ATP5F1C – ATP synthase F(1) complex subunit gamma, mitochondrial, Homo sapiens (entries 1 to 299 of 1196)

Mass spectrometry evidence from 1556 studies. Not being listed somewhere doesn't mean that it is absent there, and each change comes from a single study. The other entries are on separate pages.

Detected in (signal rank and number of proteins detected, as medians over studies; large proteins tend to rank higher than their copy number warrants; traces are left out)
  prostate tumor orthograft (Homo sapiens with Mus musculus)  no. 28 of 3000 (1 study)
  induced hepatocytes  no. 43 of 5900 (1 study)
  left ventricle myocardium  no. 40 of 2700 (3 studies, 39 to 130)
  OV231 cells  no. 73 of 7200 (1 study)
  right ventricle myocardium  no. 52 of 2600 (1 study)
  sensorimotor cortex  no. 62 of 3200 (1 study)
  occipital artery  no. 74 of 4200 (1 study)
  PEO1 cells  no. 97 of 6300 (1 study)
  left ventricle  no. 88 of 5000 (5 studies, 7 to 130)
  temporal cortex  no. 93 of 4800 (2 studies, 68 to 120)
  prostate cancer organoids  no. 120 of 7100 (1 study)
  middle temporal gyrus  no. 78 of 3200 (1 study)
  dentate gyrus  no. 100 of 4900 (1 study)
  colon goblet cells  no. 130 of 6800 (1 study)
  interventricular septum  no. 110 of 5400 (1 study)
  TT cells  no. 150 of 8100 (1 study)
  renal proximal tubular epithelial cells  no. 140 of 7500 (1 study)
  left atrium  no. 120 of 5300 (1 study)
  temporal artery  no. 110 of 4200 (1 study)
  right atrium  no. 130 of 5200 (2 studies, 110 to 140)
  soleus muscle  no. 120 of 4700 (2 studies, 76 to 160)
  MEG-01 cells  no. 160 of 7300 (2 studies, 57 to 260)
  cardiac organoids  no. 130 of 5200 (2 studies, 90 to 180)
  renal proximal tubular epithelial cells (Homo sapiens with BK polyomavirus)  no. 160 of 7500 (1 study)
  myocardium  no. 99 of 2800 (1 study)
  pericytes  no. 160 of 6500 (1 study)
  type 1 skeletal muscle fibers  no. 85 of 1900 (1 study)
  right atrial appendage  no. 120 of 3900 (1 study)
  brainstem  no. 130 of 4000 (1 study)
  cardiac microtissue  no. 120 of 3300 (1 study)
  Purkinje cells  no. 120 of 3400 (1 study)
  proximal tubular epithelial cells  no. 160 of 6400 (1 study)
  patient-derived tumoroids  no. 170 of 6600 (1 study)
  heart  no. 94 of 2000 (5 studies, 58 to 130)
  synovial membrane  no. 180 of 7000 (1 study)
  amniotic fluid cells  no. 110 of 2700 (1 study)
  glioma stem cells  no. 160 of 5300 (2 studies, 130 to 190)
  cerebellum  no. 130 of 3700 (5 studies, 110 to 290)
  iPSC-derived dopaminergic neurons  no. 210 of 8800 (1 study)
  prefrontal cortex  no. 160 of 5000 (2 studies, 100 to 210)
  NUGC-4 cells  no. 110 of 2300 (1 study)
  type 2 skeletal muscle fibers  no. 100 of 1900 (1 study)
  heart left ventricle  no. 130 of 3100 (5 studies, 74 to 240)
  differentiated neural progenitor cells  no. 180 of 5900 (1 study)
  RH36 cells  no. 150 of 4300 (1 study)
  neurons  no. 190 of 5800 (1 study)
  iPSC-derived midbrain dopaminergic neurons  no. 200 of 6800 (2 studies, 170 to 230)
  limbal epithelial stem cells  no. 160 of 4100 (1 study)
  diffuse intrinsic pontine glioma cells  no. 130 of 2600 (1 study)
  skeletal muscle fibers  no. 120 of 2200 (7 studies, 100 to 420)
  THP-1 macrophages (Homo sapiens with Vaccinia virus)  no. 230 of 7200 (1 study)
  jejunal enterocytes  no. 210 of 6200 (1 study)
  HepaRG cells  no. 130 of 2200 (3 studies, 83 to 190)
  2-cell embryo  no. 210 of 6100 (1 study)
  pancreatic neuroendocrine neoplasm  no. 230 of 7000 (1 study)
  germinal vesicle oocytes  no. 210 of 6000 (1 study)
  medulloblastoma tumor  no. 250 of 8300 (1 study)
  blastocyst  no. 210 of 5800 (1 study)
  bile duct  no. 190 of 4600 (1 study)
  LGG275 astrocytoma cells  no. 210 of 5300 (1 study)
  valve interstitial cells  no. 250 of 7600 (1 study)
  N/TERT-1 keratinocytes  no. 240 of 6900 (1 study)
  AML blasts  no. 220 of 5800 (2 studies, 74 to 360)
  iPSC-derived endothelial cells  no. 240 of 6700 (1 study)
  double-positive cells  no. 220 of 5800 (1 study)
  vertebra bone marrow  no. 210 of 5400 (1 study)
  urothelial cells (Homo sapiens with BK polyomavirus)  no. 250 of 7500 (1 study)
  MDA-MB-415 cells  no. 180 of 4000 (1 study)
  urothelial cells  no. 260 of 7500 (1 study)
  transplanted colon organoids  no. 210 of 4700 (1 study)
  CD8+ T cell clones  no. 160 of 2800 (1 study)
  iPSC-derived cardiomyocytes  no. 210 of 4600 (8 studies, middle half 140 to 300)
  skull bone marrow  no. 200 of 4300 (1 study)
  parietal cortex  no. 190 of 3700 (1 study)
  OPM-2 cells  no. 290 of 8100 (1 study)
  stem cell-derived cardiomyocyte aggregates  no. 200 of 4000 (1 study)
  microglia  no. 280 of 7200 (1 study)
  KM12C cells  no. 270 of 6800 (1 study)
  cultured cancer cells  no. 300 of 8300 (1 study)
  primary hepatocytes  no. 230 of 4900 (3 studies, 190 to 230)
  BT12 cells  no. 160 of 2400 (1 study)
  iPSC-derived cardioids  no. 230 of 4600 (1 study)
  LP-1 cells  no. 310 of 8100 (1 study)
  293T cells (Homo sapiens with Severe acute respiratory syndrome coronavirus 2)  no. 300 of 7600 (1 study)
  anterior lens capsule  no. 250 of 5500 (1 study)
  OV81.2 cells  no. 290 of 7200 (1 study)
  KYSE-270 cells  no. 310 of 8300 (1 study)
  pancreatic β-like cell spheroids  no. 170 of 2400 (1 study)
  liver spheroids  no. 210 of 3700 (2 studies, 170 to 250)
  MKN45 cells  no. 170 of 2400 (1 study)
  muscle-tendon tissue  no. 190 of 3000 (1 study)
  iPSC-derived neurons  no. 290 of 6800 (6 studies, 150 to 400)
  WaGa cells (Homo sapiens with Merkel cell polyomavirus)  no. 230 of 4200 (1 study)
  induced neurons  no. 270 of 5900 (5 studies, 140 to 2100)
  OVSAHO cells  no. 250 of 5000 (1 study)
  OMM2.3 cells  no. 200 of 3300 (1 study)
  pheochromocytoma cells  no. 210 of 3600 (1 study)
  adrenal gland  no. 280 of 6300 (3 studies, 150 to 290)
  cortical organoids  no. 250 of 4800 (5 studies, 180 to 920)
  pericytes (Homo sapiens with Human immunodeficiency virus 1 with Severe acute respiratory syndrome coronavirus 2)  no. 290 of 6500 (1 study)
  differentiated neurons  no. 200 of 3200 (1 study)
  skeletal muscle  no. 160 of 2100 (17 studies, middle half 120 to 220)
  kidney cortex  no. 250 of 4600 (2 studies, 160 to 340)
  tumor  no. 290 of 6200 (1 study)
  mesangial cells  no. 300 of 6800 (1 study)
  VCaP cells  no. 300 of 6300 (2 studies, 250 to 340)
  skin-derived mast cells  no. 240 of 4100 (1 study)
  KM12SM cells  no. 310 of 6700 (1 study)
  CD4+ CAR-T cells  no. 270 of 5100 (1 study)
  LNCaP cells  no. 270 of 5000 (8 studies, middle half 250 to 510)
  RPMI-8226 cells  no. 270 of 4900 (3 studies, 270 to 870)
  neural stem cells  no. 350 of 8400 (2 studies, 210 to 490)
  temporal lobe  no. 240 of 3800 (1 study)
  amygdala  no. 160 of 1700 (1 study)
  cerebral cortex  no. 270 of 4600 (6 studies, 66 to 620)
  LS180 cells  no. 420 of 11000 (1 study)
  nasal epithelium ALI culture (Homo sapiens with Severe acute respiratory syndrome coronavirus 2)  no. 260 of 4300 (1 study)
  pericytes (Homo sapiens with Severe acute respiratory syndrome coronavirus 2)  no. 320 of 6500 (1 study)
  RD cells  no. 360 of 7700 (2 studies, 250 to 460)
  PSN1 cells  no. 380 of 8900 (1 study)
  nasal epithelium ALI culture  no. 270 of 4300 (1 study)
  BE(2)-C cells  no. 300 of 5400 (2 studies, 150 to 450)
  chronic lymphocytic leukemia cells  no. 250 of 3800 (3 studies, 250 to 270)
  kidney  no. 210 of 2700 (10 studies, middle half 150 to 320)
  SW1463 cells  no. 380 of 8600 (1 study)
  skin tumor  no. 240 of 3500 (2 studies, 230 to 260)
  thoracic aorta  no. 340 of 6800 (1 study)
  AML cells  no. 320 of 6000 (3 studies, 310 to 490)
  HFFF2 cells (Homo sapiens with Human betaherpesvirus 5)  no. 350 of 6800 (1 study)
  EGI-1 cells  no. 320 of 5800 (1 study)
  gingival epithelial cells  no. 140 of 1100 (1 study)
  T24 cells  no. 340 of 6400 (2 studies)
  brain  no. 280 of 4300 (6 studies, 150 to 570)
  retina  no. 270 of 4100 (2 studies, 160 to 380)
  D283 Med cells  no. 420 of 9600 (1 study)
  intestinal organoid monolayers (Homo sapiens with microbial community)  no. 350 of 6300 (1 study)
  iPSC-derived macrophages  no. 300 of 4500 (4 studies, 160 to 740)
  pelvis bone marrow  no. 330 of 5500 (1 study)
  CD8+ CAR-T cells  no. 360 of 6400 (1 study)
  THP-1 cells (Homo sapiens with Semliki Forest virus)  no. 310 of 4900 (1 study)
  astrocytes (Homo sapiens with Human immunodeficiency virus 1 with Severe acute respiratory syndrome coronavirus 2)  no. 340 of 5600 (1 study)
  substantia nigra  no. 260 of 3200 (4 studies, 160 to 340)
  MV4-11 cells  no. 360 of 6300 (6 studies, 290 to 520)
  MM.1S cells  no. 340 of 5600 (8 studies, middle half 260 to 470)
  iPSC-derived cardiac cells  no. 370 of 6800 (1 study)
  medulloblastoma  no. 400 of 7700 (2 studies, 240 to 560)
  BJ fibroblasts  no. 230 of 2500 (1 study)
  143B cells  no. 310 of 4500 (1 study)
  frontal cortex  no. 270 of 3500 (6 studies, 170 to 750)
  iPSC-derived microglia  no. 320 of 4800 (4 studies, 180 to 370)
  jejunal mucosa  no. 370 of 6400 (1 study)
  olfactory bulb  no. 260 of 3000 (2 studies, 150 to 360)
  Huh7 cells (Homo sapiens with MERS coronavirus)  no. 380 of 6900 (1 study)
  HSMM-C3 cells  no. 300 of 4100 (1 study)
  monocytes (Homo sapiens with Zika virus)  no. 250 of 2800 (1 study)
  meninges  no. 250 of 2800 (2 studies, 160 to 330)
  liver  no. 320 of 4700 (21 studies, middle half 200 to 390)
  hepatic stellate cells  no. 380 of 6400 (1 study)
  BT40 cells  no. 320 of 4600 (1 study)
  tumor-associated macrophages  no. 320 of 4700 (2 studies, 210 to 440)
  LNCaP AI cells  no. 390 of 6700 (1 study)
  liver sinusoidal endothelial cells  no. 390 of 6800 (1 study)
  astrocytes (Homo sapiens with Severe acute respiratory syndrome coronavirus 2)  no. 350 of 5600 (1 study)
  telencephalic organoids  no. 360 of 5900 (1 study)
  LUHMES cells  no. 330 of 4700 (2 studies, 300 to 360)
  Calu-3 cells  no. 410 of 7400 (2 studies, 210 to 610)
  Ramos cells  no. 320 of 4500 (5 studies, 250 to 760)
  occipital cortex  no. 300 of 3800 (1 study)
  cortical neurons  no. 220 of 2200 (1 study)
  intermediate monocytes  no. 310 of 4100 (1 study)
  HCC827 cells  no. 320 of 4500 (2 studies, 250 to 390)
  JHOC-5 cells  no. 400 of 6900 (2 studies, 230 to 570)
  cultured adipocytes  no. 380 of 6000 (1 study)
  hESC-derived organoids  no. 420 of 7200 (1 study)
  peripheral blood leukemia cells  no. 370 of 5600 (3 studies, 360 to 370)
  hepatocytes  no. 290 of 3500 (7 studies, 190 to 340)
  retinal pigment epithelium  no. 420 of 7100 (1 study)
  prostate cancer cells  no. 420 of 7100 (3 studies, 180 to 480)
  thyroid gland  no. 320 of 4000 (3 studies, 200 to 330)
  HepG2 cells  no. 390 of 6000 (20 studies, middle half 310 to 520)
  endothelial colony forming cells  no. 460 of 8300 (1 study)
  Flp-In T-REx 293 cells  no. 460 of 8300 (1 study)
  bone marrow  no. 310 of 3800 (2 studies, 310 to 320)
  osteoblasts  no. 430 of 7100 (1 study)
  osteosarcoma cells  no. 430 of 7100 (1 study)
  cortical plate  no. 260 of 2600 (1 study)
  K029A cells  no. 420 of 6600 (1 study)
  HAP1 cells  no. 430 of 7000 (12 studies, middle half 380 to 540)
  B-ALL cells  no. 220 of 1800 (1 study)
  peripheral blood leukocytes  no. 330 of 4100 (1 study)
  MOLT-4 cells  no. 390 of 5600 (2 studies, 380 to 400)
  SK-MEL-147 cells  no. 470 of 8000 (1 study)
  MKL-1 cells (Homo sapiens with Merkel cell polyomavirus)  no. 330 of 3900 (1 study)
  iPSC-derived astrocytes  no. 430 of 6800 (4 studies, 170 to 640)
  CuFi-5 cells  no. 320 of 3700 (1 study)
  small intestine epithelium  no. 160 of 890 (1 study)
  cardiac endothelial cells  no. 480 of 8400 (1 study)
  hepatocyte-like cells  no. 300 of 3300 (1 study)
  Huh7 cells (Homo sapiens with Severe acute respiratory syndrome coronavirus 2)  no. 410 of 5900 (2 studies, 200 to 620)
  pancreatic duct-like organoids  no. 350 of 4200 (1 study)
  Huh7 cells  no. 450 of 7000 (12 studies, middle half 180 to 560)
  PeTa cells  no. 320 of 3700 (1 study)
  colon mucosa  no. 330 of 3700 (4 studies, 240 to 430)
  MUTZ-3 cells  no. 350 of 4200 (1 study)
  brainstem organoids  no. 290 of 3000 (1 study)
  T47D cells  no. 350 of 4300 (8 studies, middle half 290 to 630)
  DAOY cells  no. 410 of 5900 (2 studies, 410 to 420)
  SK-N-BE(2) cells  no. 440 of 6600 (2 studies, 390 to 480)
  Calu-3 cells (Homo sapiens with Severe acute respiratory syndrome coronavirus 2)  no. 460 of 7400 (4 studies, 330 to 600)
  brain endothelial cells  no. 500 of 8500 (1 study)
  liver metastasis  no. 450 of 7000 (1 study)
  peripheral blood AML blasts  no. 400 of 5500 (1 study)
  CD4+CCR6+ T cells  no. 380 of 5000 (1 study)
  neural progenitor cells  no. 440 of 6500 (4 studies, 260 to 540)
  T2 cells  no. 370 of 4700 (1 study)
  KCNR cells  no. 510 of 8700 (1 study)
  hippocampal graft (Homo sapiens with Mus musculus)  no. 480 of 7600 (1 study)
  HEK293A cells  no. 360 of 4400 (1 study)
  pancreatic cancer cells  no. 440 of 6300 (3 studies, 130 to 560)
  MEL202 R625G-DEG cells  no. 490 of 7900 (1 study)
  T-REx-293 cells  no. 460 of 7100 (2 studies, 310 to 620)
  enteroids  no. 440 of 6300 (1 study)
  mature monocyte-derived dendritic cells (Homo sapiens with human herpesvirus 1)  no. 340 of 3800 (1 study)
  A431 cells  no. 440 of 6200 (4 studies, 430 to 540)
  NCI-H23 cells  no. 420 of 5400 (2 studies, 68 to 760)
  kidney tubular epithelial cells  no. 540 of 9200 (1 study)
  hepatic progenitor cells  no. 330 of 3400 (1 study)
  MFM223 and MDA-MB-231 cells  no. 470 of 6900 (1 study)
  patient-derived glioblastoma cells  no. 360 of 4100 (1 study)
  gingiva  no. 220 of 1400 (1 study)
  iPSC-derived skeletal muscle cells  no. 190 of 1200 (1 study)
  SK-MEL-28 cells  no. 480 of 7000 (2 studies, 300 to 650)
  A549 cells (Homo sapiens with Simian adenovirus Y25 with Severe acute respiratory syndrome coronavirus 2)  no. 460 of 6400 (1 study)
  LX-2 cells  no. 490 of 7300 (2 studies, 220 to 760)
  tumor pericytes  no. 430 of 5600 (1 study)
  meningioma  no. 190 of 1100 (3 studies, 190 to 550)
  OECM-1 cells  no. 480 of 6700 (1 study)
  hepatocyte spheroids  no. 330 of 3200 (3 studies, 160 to 340)
  SGBS preadipocytes  no. 300 of 2600 (1 study)
  mobilized peripheral blood CD34+ cells  no. 530 of 8300 (1 study)
  K562 cells  no. 450 of 5900 (22 studies, middle half 340 to 660)
  HEK293 cells  no. 430 of 5500 (52 studies, middle half 370 to 620)
  293T cells  no. 430 of 5400 (2 studies, 300 to 560)
  HT-1080 cells  no. 400 of 4600 (4 studies, 370 to 440)
  high-grade glioma  no. 350 of 3500 (2 studies, 340 to 350)
  bone marrow plasma cells  no. 410 of 4900 (2 studies, 150 to 680)
  Ewing sarcoma xenograft tumors (Homo sapiens with Mus musculus)  no. 440 of 5600 (1 study)
  epidermal keratinocytes  no. 320 of 2900 (3 studies, 240 to 390)
  VL-17A cells  no. 460 of 6100 (1 study)
  lung endothelial cells  no. 550 of 8500 (1 study)
  olfactory mucosa  no. 340 of 3300 (1 study)
  liver endothelial cells  no. 540 of 8400 (1 study)
  SU.86.86 cells  no. 530 of 7900 (1 study)
  lung adenocarcinoma  no. 410 of 4800 (2 studies, 320 to 500)
  glioblastoma stem cells  no. 320 of 2900 (2 studies, 180 to 470)
  astrocytes  no. 380 of 4000 (3 studies, 310 to 670)
  Huh7 cells (Homo sapiens with SARS coronavirus)  no. 480 of 6500 (1 study)
  fibroblasts (Homo sapiens with Human betaherpesvirus 5)  no. 500 of 6900 (1 study)
  leukemic stem/progenitor cells  no. 530 of 7800 (1 study)
  adipose-derived stem cells  no. 330 of 3100 (1 study)
  HepAD38 cells  no. 400 of 4400 (1 study)
  craniopharyngioma  no. 360 of 3600 (1 study)
  mammary xenograft tumor (Homo sapiens with Mus musculus)  no. 540 of 8100 (1 study)
  epidermis of skin equivalent  no. 360 of 3700 (1 study)
  hippocampus  no. 390 of 4100 (4 studies, 340 to 430)
  rectal cancer  no. 380 of 4000 (1 study)
  HEK293T cells (Homo sapiens with Severe acute respiratory syndrome coronavirus 2)  no. 440 of 5200 (1 study)
  MCF7 and T47D cells  no. 520 of 7400 (1 study)
  monocyte-derived mature dendritic cells (Homo sapiens with Human alphaherpesvirus 1)  no. 380 of 3900 (1 study)
  kidney tubulointerstitium  no. 500 of 6800 (1 study)
  colon  no. 400 of 4300 (9 studies, middle half 330 to 590)
  H460 cells  no. 420 of 4800 (2 studies, 330 to 520)
  HUVEC  no. 480 of 6000 (7 studies, 260 to 650)
  HFE145 cells  no. 300 of 2400 (1 study)
  HMC3 cells  no. 550 of 8100 (2 studies, 420 to 680)
  MIA PaCa-2 cells  no. 430 of 5000 (12 studies, middle half 390 to 690)
  BLM cells  no. 540 of 7700 (1 study)
  giant cell tumor of bone cells  no. 520 of 7000 (1 study)
  ChiPS4 cells  no. 380 of 3900 (1 study)
  KM12 cells  no. 460 of 5500 (2 studies, 340 to 570)
  left atrial appendage  no. 290 of 2200 (1 study)
  Merkel cell carcinoma xenograft tumor (Homo sapiens with Mus musculus)  no. 640 of 11000 (1 study)
  IGROV1 cells  no. 450 of 5200 (1 study)
  AGS cells  no. 450 of 5300 (3 studies, 320 to 930)
  liver microtissues  no. 230 of 1300 (1 study)
  ileum  no. 370 of 3500 (1 study)
  trophectoderm-like cells  no. 580 of 8600 (1 study)
  HEK293 Flp-In cells  no. 580 of 8400 (1 study)
  MelJuSo cells  no. 450 of 5000 (2 studies, 430 to 470)
  A673 cells  no. 490 of 5900 (2 studies, 300 to 680)
  UPMD2 cells  no. 360 of 3200 (1 study)
  neuroepithelial stem cells  no. 360 of 3200 (1 study)
  MNT-1 cells  no. 490 of 5800 (2 studies, 290 to 680)
  MCF10A cells  no. 430 of 4500 (10 studies, middle half 280 to 610)
  HaCaT cells (Homo sapiens with Human alphaherpesvirus 1)  no. 490 of 5800 (1 study)
  head and neck squamous cell carcinoma tumor  no. 620 of 9200 (1 study)
  entorhinal cortex  no. 450 of 4800 (1 study)
  HFFF2 cells  no. 530 of 6700 (1 study)
  BT-20 cells  no. 500 of 6000 (2 studies, 450 to 560)